## CTHT_0005390 Succinate--CoA ligase in Chaetomium thermophilum

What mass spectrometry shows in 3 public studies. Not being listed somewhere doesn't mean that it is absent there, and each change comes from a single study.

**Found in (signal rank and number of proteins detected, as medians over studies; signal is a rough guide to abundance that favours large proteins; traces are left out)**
* mycelium	#96 of 3700 (1 study)
* cultured cells	#220 of 5000 (1 study)

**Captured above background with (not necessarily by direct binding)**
* ribosome-pellet fraction of anti-FLAG pull-downs from Chaetomium thermophilum membranes | SND3-TwinStrep/CCDC47-FLAG pull-down vs wild-type control pull-down, both in the ribosome-pellet fraction | quantified only in SND3/CCDC47 pellet (n=4)